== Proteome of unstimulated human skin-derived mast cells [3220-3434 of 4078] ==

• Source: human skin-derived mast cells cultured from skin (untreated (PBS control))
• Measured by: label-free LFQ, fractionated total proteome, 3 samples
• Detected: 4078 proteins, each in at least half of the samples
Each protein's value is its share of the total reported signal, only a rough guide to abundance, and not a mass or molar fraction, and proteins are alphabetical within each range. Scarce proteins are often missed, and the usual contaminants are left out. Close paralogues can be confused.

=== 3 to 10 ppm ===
gene name	accession
ABCD3	P28288
ABHD16A	O95870
ABHD4	Q8TB40
ABHD6	Q9BV23
ADNP	Q9H2P0
AIFM2	Q9BRQ8
ALG5	Q9Y673
ANKMY2	Q8IV38
ANKRD28	O15084
APOO	Q9BUR5
ARHGAP6	O43182
ARHGEF12	Q9NZN5
ARL6IP4	Q66PJ3
ATAD1	Q8NBU5
ATE1	O95260
ATP2B1	P20020
BABAM2	Q9NXR7
BLTP2	Q14667
BMS1	Q14692
BRD7	Q9NPI1
BTAF1	O14981
BTF3	P20290
CA2	P00918
CADM1	Q9BY67
CAPN7	Q9Y6W3
CCDC82	Q8N4S0
CDK4	P11802
CDK7	P50613
CDYL	Q9Y232
CEBPZ	Q03701
CEP350	Q5VT06
CHMP1A	F8VVT7
CHMP6	Q96FZ7
CHRAC1	Q9NRG0
CISD1	Q9NZ45
CLCN7	P51798
CLPP	Q16740
CLTCL1	P53675
CNPY4	Q8N129
COG5	Q9UP83
CTCF	P49711
CTR9	Q6PD62
CTSW	P56202
CYB5R4	Q7L1T6
CYP4F22	Q6NT55
CYRIA	Q9H0Q0
DAG1	Q14118
DCAF7	P61962
DCTN5	Q9BTE1
DDX31	F8WAJ0
DENND10/DENND10P1	Q8TCE6
DHCR7	Q9UBM7
DIMT1	Q9UNQ2
DIP2B	Q9P265
DNAJB12	Q9NXW2
DNMT1	P26358
EHMT2	Q96KQ7
EMG1	Q92979
EPB41L4A	Q9HCS5
ERBIN	Q96RT1
EXOSC10	Q01780
EXOSC4	Q9NPD3
EXOSC8	Q96B26
FADS2	O95864
FAS	P25445
FDX1	P10109
FERRY3	Q9NQ89
FNTA	P49354
FOXP1	Q9H334
FPGT/TNNI3K	O14772
GEMIN5	Q8TEQ6
GET4	Q7L5D6
GGACT	Q9BVM4
GID8	Q9NWU2
GIPC1	O14908
GMDS	O60547
GNE	Q9Y223
GNG7	O60262
GPATCH8	Q9UKJ3
GPKOW	Q92917
GPSM3	Q9Y4H4
GTF3C1	Q12789
HAAO	P46952
HIP1R	O75146
HOMER3	Q9NSC5
HPS5	Q9UPZ3
HS2ST1	Q7LGA3
HSBP1	O75506
HSP90AB4P	Q58FF6
HYPK	Q9NX55
INO80D	Q53TQ3
INTS13	Q9NVM9
IWS1	Q96ST2
KDM2A	Q9Y2K7
KIF21A	Q7Z4S6
LAPTM5	Q13571
LARP7	Q4G0J3
LEO1	Q8WVC0
LRRC40	Q9H9A6
LRRC57	Q8N9N7
LRRIQ1	Q96JM4
LSM12	Q3MHD2
LSM5	Q9Y4Y9
LZTFL1	Q9NQ48
MADD	Q8WXG6
MAP4K1	Q92918
MAP7	Q14244
MAPKAP1	Q9BPZ7
MAX	P61244
MBLAC2	Q68D91
MGMT	P16455
MICU1	Q9BPX6
MINDY1	Q8N5J2
MITF	O75030
MLYCD	O95822
MNAT1	P51948
MORC3	Q14149
MPG	P29372
MRPL15	Q9P015
MRPL19	P49406
MRPL44	Q9H9J2
MRPL45	Q9BRJ2
MRPS31	Q92665
MRPS5	P82675
MTHFD2	P13995
NCBP3	Q53F19
NCOA3	Q9Y6Q9
NHSL3	Q9P206
NOP14	P78316
NRDC	O43847
NSMAF	Q92636
NT5DC1	Q5TFE4
OXR1	Q8N573
OXSM	Q9NWU1
PANK2	Q9BZ23
PANK4	Q9NVE7
PARP10	Q53GL7
PARP14	Q460N5
PAXBP1	Q9Y5B6
PCDHB16	Q9NRJ7
PDZD8	Q8NEN9
PGPEP1	Q9NXJ5
PHF6	Q8IWS0
PHYKPL	Q8IUZ5
PIP4P1	Q86T03
PIP5K1A/PIP5K1B/PIP5K1C	Q99755
PPIP5K2	O43314
PQBP1	O60828
PREB	Q9HCU5
PRPSAP1	Q14558
PSMG3	Q9BT73
PTPRS	Q13332
PUDP	Q08623
RAB2B	Q8WUD1
RAB9A	P51151
RBBP6	Q7Z6E9
RBM27	Q9P2N5
RBM34	P42696
RICTOR	Q6R327
RPL38	P63173
RPRD2	Q5VT52
RTN3	O95197
SAP130	Q9H0E3
SASH3	O75995
SCAF4	O95104
SERF2	P84101
SETD1A	O15047
SETD2	Q9BYW2
SETX	Q7Z333
SGF29	Q96ES7
SHOC2	Q9UQ13
SIGLEC8	Q9NYZ4
SIKE1	Q9BRV8
SLC11A2	P49281
SLC27A1	Q6PCB7
SLC27A4	Q6P1M0
SLC30A1	Q9Y6M5
SLC43A3	Q8NBI5
SLC46A3	Q7Z3Q1
SMAD2/SMAD3	Q15796
SMAP1	Q8IYB5
SNAPIN	O95295
SPAG7	O75391
SPATA13	Q96N96
SPECC1L	Q69YQ0
SPG21	Q9NZD8
STRN4	Q9NRL3
STX18	Q9P2W9
SUDS3	Q9H7L9
TFDP1	Q14186
TK2	O00142
TM7SF3	Q9NS93
TM9SF4	Q92544
TNRC6B	Q9UPQ9
TPRG1L	Q5T0D9
TPRKB	Q9Y3C4
TRA2A	Q13595
TRIM33	Q9UPN9
TRIM47	Q96LD4
TRRAP	Q9Y4A5
TUBGCP2	Q9BSJ2
TUT4	Q5TAX3
UBE2G2	P60604
UFSP2	Q9NUQ7
UPP1	Q16831
USF2	Q15853
USP10	Q14694
USP39	Q53GS9
UTP6	Q9NYH9
WASH3P/WASH2P/WASH6P/…	C4AMC7
WDFY4	Q6ZS81
WDR11	Q9BZH6
WDR81	Q562E7
ZFP37	Q9Y6Q3
ZNF451	Q9Y4E5